LRRC14B, Leucine-rich repeat-containing protein 14B in Homo sapiens

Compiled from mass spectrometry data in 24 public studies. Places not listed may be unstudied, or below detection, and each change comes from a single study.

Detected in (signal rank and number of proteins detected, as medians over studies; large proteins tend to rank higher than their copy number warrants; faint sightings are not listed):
left ventricle myocardium — no. 1500 of 2800 (1 study)
skeletal muscle — no. 2000 of 4200 (3 studies, 1000 to 2600)
heart left ventricle — no. 2500 of 6800 (2 studies, 2400 to 2600)
myocardium — no. 2600 of 6000 (1 study)
soleus muscle — no. 2000 of 3600 (1 study)
left ventricle — no. 3200 of 6200 (3 studies, 370 to 3500)
heart — no. 2600 of 4200 (1 study)
OCI-Ly1 cells — no. 3600 of 7900 (1 study)
right atrium — no. 3000 of 5200 (1 study)
Ramos cells — no. 3500 of 6600 (3 studies, 2900 to 4300)
interventricular septum — no. 3700 of 5400 (1 study)
NALM-6 cells — no. 4900 of 8100 (1 study)
cultured cancer cells — no. 5000 of 8300 (1 study)
MM.1S cells — no. 5500 of 8300 (1 study)

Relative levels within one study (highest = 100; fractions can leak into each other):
COG-LL-394h cells 100, RCH-ACV cells 70, Kasumi-2 cells 65, COG-LL-319h cells 50, down to MOLT-16 cells 5

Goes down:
24 h after induction vs uninduced, both DMSO vehicle — chromatin fraction of human BLaER1 cells — 1.8-fold (n=3)

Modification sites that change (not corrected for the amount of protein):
T3 phosphorylation (A6NHZ5): activation for 6 h vs unstimulated — human Jurkat T cells — 1.9-fold lower (n=3)
T3 phosphorylation (A6NHZ5): activation for 18 h vs unstimulated — human Jurkat T cells — 1.9-fold lower (n=3)